**MRPL2 – Mitochondrial ribosomal protein L2 in Chlorocebus sabaeus**

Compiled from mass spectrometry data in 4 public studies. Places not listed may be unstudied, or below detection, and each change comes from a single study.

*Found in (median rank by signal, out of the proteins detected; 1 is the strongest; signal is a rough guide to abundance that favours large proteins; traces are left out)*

* Vero E6 cells | #1700 of 5100 (2 studies, 1200 to 2100)
* Vero E6 cells (Chlorocebus sabaeus with Severe acute respiratory syndrome coronavirus 2) | #2000 of 4400 (3 studies, 1600 to 2200)
* COS-7 cells | #3300 of 7900 (1 study)